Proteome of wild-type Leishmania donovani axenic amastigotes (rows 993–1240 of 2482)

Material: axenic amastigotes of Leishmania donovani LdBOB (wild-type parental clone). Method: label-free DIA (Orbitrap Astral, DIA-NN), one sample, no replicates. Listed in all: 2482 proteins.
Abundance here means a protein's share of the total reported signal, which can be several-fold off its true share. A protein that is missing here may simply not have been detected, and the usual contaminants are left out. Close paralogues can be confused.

  CGC20_26000 – Proteasome regulatory non-ATPase subunit, putative | 0.016%
  LDBPK_303230 – 3-hydroxy-3-methylglutaryl coenzyme A reductase | 0.016%
  CGC20_6265 – Translocon-associated protein beta (TRAPB) family protein | 0.016%
  CGC20_27380 – Arginine N-methyltransferase, putative | 0.016%
  LDBPK_292560 – Heat shock protein 20, putative | 0.016%
  LDBPK_340500 – Calcium channel protein, putative | 0.016%
  LDBPK_260800 – Uncharacterized protein | 0.016%
  LDBPK_260750 – RNA binding protein, putative | 0.016%
  LDBPK_191080 – Lebercilin domain-containing protein | 0.016%
  CGC20_28005 – Aminomethyltransferase | 0.016%
  LDBPK_211830 – Hypothetical_protein_conserved | 0.016%
  LDBPK_291030 – 5-histidylcysteine sulfoxide synthase | 0.016%
  LDBPK_312450 – WD domain, G-beta repeat family protein | 0.016%
  CGC21_25445 – DUF1935 domain-containing protein | 0.016%
  CGC20_13585 – 40S ribosomal protein S14 | 0.015%
  LDBPK_100850 – Uncharacterized protein | 0.015%
  CGC20_24465 – very-long-chain (3R)-3-hydroxyacyl-CoA dehydratase | 0.015%
  LDBPK_302690 – SH3 domain protein-like protein | 0.015%
  LDBPK_030760 – Serine/threonine-protein kinase, putative | 0.015%
  LDBPK_361400 – Poly(ADP-ribose) polymerase and DNA-Ligase Zn-finger region/Zinc-finger (CX5CX6HX5H) motif containing protein, putative | 0.015%
  LDBPK_030890 – inorganic diphosphatase | 0.015%
  CGC21_34580 – Nodulin-like domain-containing protein | 0.015%
  CGC21_2990 – Uncharacterized protein | 0.015%
  LDBPK_260950 – non-specific serine/threonine protein kinase | 0.015%
  LDBPK_290770 – Peroxin-7 | 0.015%
  CGC20_8160 – Prefoldin subunit 2, putative | 0.015%
  LDBPK_351570 – Methyltransferase domain/ubiE/COQ5 methyltransferase family, putative | 0.015%
  CGC20_26280 – Hypothetical_protein_conserved | 0.015%
  CGC21_15360 – Uncharacterized protein | 0.015%
  CGC20_24385 – Hypothetical_protein_conserved | 0.015%
  CGC20_33385 – NLI interacting factor-like phosphatase family protein | 0.015%
  LDBPK_353410 – Death-receptor fusion protein (DUF2428), putative | 0.015%
  CGC21_21100 – ATP binding protein-like protein | 0.015%
  LDBPK_141140 – Protein kinase, putative | 0.015%
  CGC20_30685 – inorganic diphosphatase | 0.015%
  LDBPK_330720 – Protein phosphatase 2A regulatory subunit, putative | 0.015%
  CGC21_23700 – Dak1 domain family protein | 0.015%
  pgi – Glucose-6-phosphate isomerase | 0.015%
  LDBPK_110930 – Uncharacterized protein | 0.015%
  CGC21_26545 – PH-like domain-containing protein | 0.015%
  LDBPK_030420 – 60S acidic ribosomal protein P2, putative | 0.015%
  LDBPK_260030 – Methylmalonyl-coa epimerase-like protein | 0.015%
  CGC21_17965 – Calmodulin-binding family protein | 0.015%
  LDBPK_091040 – Uncharacterized protein | 0.015%
  LDBPK_161240 – CSC1/OSCA1-like 7TM region domain-containing protein | 0.015%
  mpi – mannose-6-phosphate isomerase | 0.015%
  LDBPK_091300 – DNA2/NAM7 helicase helicase domain-containing protein | 0.015%
  LDBPK_340060 – Integral membrane protein | 0.015%
  CGC20_27745 – 19S proteasome regulatory subunit | 0.015%
  LDBPK_130760 – Mitochondrial processing peptidase alpha subunit, putative | 0.015%
  CGC21_35310 – non-specific serine/threonine protein kinase | 0.015%
  LDBPK_010330 – Poly(A) export protein, putative | 0.015%
  CGC21_27675 – Non-heme dioxygenase in morphine synthesis N-terminal protein family protein | 0.015%
  LDBPK_181410 – Chaperone DNAJ protein, putative | 0.015%
  LDBPK_040830 – Uncharacterized protein | 0.015%
  CGC21_27915 – U-box domain family protein | 0.015%
  LDBPK_330340 – ATP-binding cassette protein subfamily F, member 3, putative | 0.015%
  CGC20_27240 – Hypothetical_protein_conserved | 0.015%
  LDBPK_280770 – Sas10/Utp3/C1D family/Sas10 C-terminal domain containing protein, putative | 0.015%
  LDBPK_311400 – Plectin | 0.015%
  LDBPK_332390 – mannosyl-glycoprotein endo-beta-N-acetylglucosaminidase | 0.015%
  CGC21_18245 – Cyclin 1, putative | 0.014%
  CGC21_23360 – RNA recognition motif family protein | 0.014%
  CGC20_16560 – 26S proteasome subunit P45 family protein | 0.014%
  CGC21_21775 – DIS3-like exonuclease, putative | 0.014%
  LDBPK_344140 – Coatomer subunit alpha | 0.014%
  LDBPK_260740 – Uncharacterized protein | 0.014%
  CGC21_27405 – Cyclic nucleotide-binding domain containing protein, putative | 0.014%
  CGC21_27250 – Alpha/beta hydrolase family protein | 0.014%
  CGC20_26070 – PfkB carbohydrate kinase family protein | 0.014%
  LDBPK_041080 – Transcriptional repressor TCF25 family protein | 0.014%
  LDBPK_201390 – Coatomer subunit beta | 0.014%
  LDBPK_300520 – Uncharacterized protein | 0.014%
  LDBPK_150540 – Ecotin, putative | 0.014%
  CGC21_4105 – META domain containing protein | 0.014%
  LDBPK_190020 – Uncharacterized protein | 0.014%
  CGC20_10490 – Ras family protein | 0.014%
  LDBPK_161280 – Uncharacterized protein | 0.014%
  CGC20_0025 – 60S ribosomal protein L32 | 0.014%
  LDBPK_230710 – Ubiquitin-like 1-activating enzyme E1A | 0.014%
  LDBPK_040490 – Polymerase nucleotidyl transferase domain-containing protein | 0.014%
  CGC20_11650 – Aminotransferase class I and II family protein | 0.014%
  LDBPK_131610 – Uncharacterized protein | 0.014%
  CGC21_9510 – LSM domain family protein | 0.014%
  CGC20_22830 – Qb-SNARE protein, putative | 0.014%
  CGC20_20850 – RuvB-like helicase | 0.014%
  CGC20_8495 – Hypothetical_protein_conserved | 0.014%
  CGC21_24795 – Coatomer subunit delta | 0.014%
  CGC20_33640 – Hypothetical_protein_conserved | 0.014%
  LDBPK_251800 – Uncharacterized protein | 0.014%
  CGC20_38775 – Threonine synthase | 0.014%
  CGC20_34350 – Hypothetical_protein_conserved | 0.014%
  LDBPK_343530 – Serine palmitoyltransferase-like protein | 0.014%
  LDBPK_303290 – glutamate--tRNA ligase | 0.014%
  LDBPK_230720 – Kinesin-like protein | 0.014%
  CGC20_0090 – Ribosomal protein L15 | 0.014%
  LDBPK_180490 – BTB/POZ domain containing protein, putative | 0.014%
  LDBPK_361350 – Gem-associated protein 2 | 0.014%
  CGC20_28810 – NOL1/NOP2/sun family protein | 0.014%
  CGC20_13080 – Leucine Rich Repeat/Leucine Rich repeat, putative | 0.014%
  CGC21_35920 – Uncharacterized protein | 0.014%
  LDBPK_252450 – AGC family serine/threonine kinase, putative | 0.014%
  LDBPK_341880 – Ubiquitin-like protein | 0.014%
  LDBPK_353110 – Ubiquitin-like 1-activating enzyme E1A | 0.014%
  CGC20_37125 – Voltage-dependent anion-selective channel, putative | 0.014%
  LDBPK_340710 – Flagellar attachment zone protein 1 conserved domain-containing protein | 0.014%
  CGC21_3415 – Activator of Hsp90 ATPase, N-terminal family protein | 0.014%
  LDBPK_311000 – Uncharacterized protein | 0.014%
  CGC20_0630 – ATP synthase subunit D family protein | 0.014%
  LDBPK_351510 – NLI interacting factor-like phosphatase family protein | 0.014%
  CGC20_4760 – Regulator of Vps4 activity in the MVB pathway family protein | 0.014%
  CGC20_1485 – Cytochrome C1 family protein | 0.014%
  CGC21_13530 – Tyrosine aminotransferase | 0.014%
  CGC20_13165 – Probable methylthioribulose-1-phosphate dehydratase | 0.014%
  LDBPK_271350 – Snf7, putative | 0.014%
  CGC21_8610 – Uncharacterized protein | 0.014%
  LDBPK_060260 – 5'-3' exonuclease, putative | 0.014%
  CGC21_3115 – Rab7 GTP binding protein, putative | 0.014%
  LDBPK_030960 – Elongation initiation factor 2 alpha subunit, putative | 0.014%
  LDBPK_361480 – RanBP2-type domain-containing protein | 0.014%
  CGC20_4875 – protein disulfide-isomerase | 0.014%
  LDBPK_211600 – PB1 domain-containing protein | 0.014%
  CGC21_37180 – PWWP domain family protein | 0.013%
  CGC21_27695 – Zinc-finger of a C2HC-type family protein | 0.013%
  CGC20_37005 – Prohibitin | 0.013%
  LDBPK_290070 – QA-SNARE protein putative | 0.013%
  CGC21_19190 – ABC transporter family protein | 0.013%
  LDBPK_310410 – Calpain-like cysteine peptidase, putative | 0.013%
  LDBPK_283040 – Heat shock protein 70, putative | 0.013%
  LDBPK_352780 – short-chain 2-methylacyl-CoA dehydrogenase | 0.013%
  LDBPK_321930 – Rab11B GTPase, putative | 0.013%
  CGC21_26915 – Beta-Casp domain family protein | 0.013%
  LDBPK_321190 – Uncharacterized protein | 0.013%
  LDBPK_332190 – Protein kinase, putative | 0.013%
  LDBPK_111210 – ATP-binding cassette protein subfamily A, member 2, putative | 0.013%
  LDBPK_312170 – Uncharacterized protein | 0.013%
  LDBPK_292540 – Uncharacterized protein | 0.013%
  CGC21_33465 – Adenylosuccinate synthetase | 0.013%
  LDBPK_251240 – WD domain, G-beta repeat family protein | 0.013%
  CGC21_17080 – Swiss Army Knife RNA repair protein HAD domain-containing protein | 0.013%
  CGC20_27410 – 26S protease regulatory subunit, putative | 0.013%
  CGC21_33380 – Uncharacterized protein | 0.013%
  CGC21_25100 – Uncharacterized protein | 0.013%
  CGC20_9750 – Coatomer subunit beta' | 0.013%
  CGC21_37365 – Uncharacterized protein | 0.013%
  LDBPK_131350 – Kinesin-like protein | 0.013%
  LDBPK_190650 – SURP motif domain-containing protein | 0.013%
  LDBPK_231680 – 2Fe-2S iron-sulfur cluster binding domain containing protein, putative | 0.013%
  LDBPK_351080 – Uncharacterized protein | 0.013%
  CGC20_29650 – DNAJ domain protein, putative | 0.013%
  CGC21_25120 – Fucose kinase, putative | 0.013%
  LDBPK_170670 – Acyl CoA binding protein, putative | 0.013%
  LDBPK_111050 – Pretranslocation protein, alpha subunit, putative | 0.013%
  LDBPK_332400 – Uncharacterized protein | 0.013%
  LDBPK_282820 – Coatomer subunit gamma | 0.013%
  CGC20_13730 – Serine/threonine-protein phosphatase | 0.013%
  LDBPK_300680 – Phosphoinositide-specific phospholipase C, efhand-like/Phosphatidylinositol-specific phospholipase C, X domain/PDZ domain (Also known as DHR or GLGF)/PDZ domain containing protein, putative | 0.013%
  CGC20_31675 – Vesicle-fusing ATPase | 0.013%
  LDBPK_200560 – RNA polymerase subunit, putative | 0.013%
  LDBPK_360680 – Mitochondrial ATP synthase epsilon chain | 0.013%
  LDBPK_100880 – Protein kinase, putative | 0.013%
  LDBPK_250430 – Uncharacterized protein | 0.013%
  LDBPK_281330 – FHA domain-containing protein | 0.013%
  CGC21_32535 – Uncharacterized protein | 0.013%
  CGC21_24040 – Uncharacterized protein | 0.013%
  CGC20_27035 – WD domain, G-beta repeat family protein | 0.013%
  CGC21_6125 – Flavocytochrome c family protein | 0.013%
  LDBPK_365160 – Methylthioribose-1-phosphate isomerase | 0.013%
  LDBPK_303640 – non-specific serine/threonine protein kinase | 0.013%
  LDBPK_301760 – TOG domain-containing protein | 0.013%
  LDBPK_311320 – Uncharacterized protein | 0.013%
  LDBPK_341770 – Regulator of chromosome condensation (RCC1) repeat family protein | 0.013%
  LDBPK_091240 – Uncharacterized protein | 0.013%
  CGC20_35025 – Hypothetical_protein_conserved | 0.013%
  LDBPK_366810 – NUC153 domain-containing protein | 0.013%
  LDBPK_100330 – Protein transport protein SEC23 | 0.013%
  LDBPK_313170 – Cyclase, putative | 0.012%
  LDBPK_365050 – WD domain, G-beta repeat, putative | 0.012%
  CGC20_34865 – Tubulin-specific chaperone A | 0.012%
  CGC21_19705 – Uncharacterized protein | 0.012%
  CGC21_28665 – Aminopeptidase | 0.012%
  CGC21_0590 – Synaptobrevin family protein | 0.012%
  LDBPK_050560 – MSP domain-containing protein | 0.012%
  LDBPK_161170 – Tyrosyl or methionyl-tRNA synthetase-like protein | 0.012%
  CGC21_3855 – Hypothetical_protein_conserved | 0.012%
  CGC21_35315 – Ubiquitin elongating factor core family protein | 0.012%
  LDBPK_100400 – Folate/biopterin transporter, putative | 0.012%
  LDBPK_201550 – Hypothetical_protein_conserved | 0.012%
  CGC21_37185 – Transcription elongation factor-like protein | 0.012%
  CGC21_32820 – SEP domain containing protein, putative | 0.012%
  CGC21_7325 – Uncharacterized protein | 0.012%
  CGC21_6765 – Uncharacterized protein | 0.012%
  CGC21_37795 – Short chain dehydrogenase family protein | 0.012%
  CGC20_9600 – RNA recognition motif family protein | 0.012%
  LDBPK_291320 – Ancestral coatomer element 1 Sec16/Sec31 domain-containing protein | 0.012%
  LDBPK_282030 – p21-C-terminal region-binding protein, putative | 0.012%
  LDBPK_332660 – Ribosomal RNA-processing protein 12-like conserved domain-containing protein | 0.012%
  CGC21_3585 – Uncharacterized protein | 0.012%
  CGC21_36500 – sterol 22-desaturase | 0.012%
  LDBPK_332590 – Uncharacterized protein | 0.012%
  LDBPK_331200 – DUF7497 domain-containing protein | 0.012%
  CGC20_4115 – DNA-directed RNA polymerase subunit beta | 0.012%
  CGC20_5875 – U2 splicing auxiliary factor, putative | 0.012%
  CGC21_22150 – FAD binding domain family protein | 0.012%
  LDBPK_282680 – Uncharacterized protein | 0.012%
  CGC21_38835 – Ribosomal protein L1p/L10e family protein | 0.012%
  CGC20_15460 – Ribosome biogenesis protein NOP53 | 0.012%
  LDBPK_220440 – Proteasome regulatory ATPase subunit 1, putative | 0.012%
  LDBPK_091110 – MSP (Major sperm protein) domain containing protein, putative | 0.012%
  CGC20_32915 – Acyl-CoA dehydrogenase, C-terminal domain family protein | 0.012%
  gnd – 6-phosphogluconate dehydrogenase, decarboxylating | 0.012%
  CGC21_0710 – Cytochrome P450 family protein | 0.012%
  LDBPK_365950 – CUE domain-containing protein | 0.012%
  LDBPK_140420 – Uncharacterized protein | 0.012%
  CGC20_28980 – Probable eukaryotic initiation factor 4A | 0.012%
  CGC21_32755 – Putative tRNA binding domain family protein | 0.012%
  CGC21_0900 – ATPase ASNA1 homolog | 0.012%
  LDBPK_362910 – Uncharacterized protein | 0.012%
  CGC21_20190 – COP9 signalosome, subunit CSN8 family protein | 0.012%
  CGC20_33500 – Uncharacterized protein | 0.012%
  LDBPK_060880 – Integral membrane protein | 0.012%
  CGC21_29125 – Ubiquitin-like domain-containing protein | 0.012%
  LDBPK_090570 – Hypothetical_protein_conserved | 0.012%
  CGC21_19465 – Kinesin-like protein | 0.012%
  LDBPK_030070 – Glycerol-3-phosphate acyl transferase | 0.012%
  LDBPK_030720 – Cytochrome c oxidase copper chaperone, putative | 0.012%
  LDBPK_010510 – Long-chain-fatty-acid-CoA ligase, putative | 0.012%
  CGC20_11715 – Hypothetical_protein_conserved | 0.012%
  LDBPK_332860 – beta-ketoacyl-[acyl-carrier-protein] synthase I | 0.012%
  LDBPK_300770 – Co-chaperone, GrpE, putative | 0.012%
  LDBPK_251670 – Hypothetical_protein_conserved | 0.012%
  LDBPK_302350 – Zinc-finger protein, conserved | 0.012%
  LDBPK_322090 – 18S rRNA aminocarboxypropyltransferase | 0.012%
  LDBPK_130580 – PSP1 C-terminal domain-containing protein | 0.011%
  CGC21_10950 – DNA-directed RNA polymerase subunit | 0.011%
  CGC21_30530 – Glutathionylspermidine synthase preATP-grasp family protein | 0.011%
  LDBPK_130810 – Axonemal dynein light chain family protein | 0.011%
  LDBPK_361030 – Hypothetical_protein_conserved | 0.011%
  LDBPK_364900 – Uncharacterized protein | 0.011%
  LDBPK_301910 – Succinyl-coa:3-ketoacid-coenzyme a transferase-like protein | 0.011%
  CGC20_0865 – Hypothetical_protein_conserved | 0.011%
  CGC21_12655 – Ubiquitin-ribosomal protein eL40 fusion protein | 0.011%
  CGC21_34110 – methionine--tRNA ligase | 0.011%
  LDBPK_280160 – RNA binding protein, putative | 0.011%
  LDBPK_350970 – Cell cycle sequence binding phosphoprotein (RBP33), putative | 0.011%
  LDBPK_220310 – 40S ribosomal protein S15, putative | 0.011%
  LDBPK_190980 – Guanine nucleotide-binding protein subunit beta-like protein | 0.011%
  CGC20_16835 – 60S ribosomal protein L44, putative | 0.011%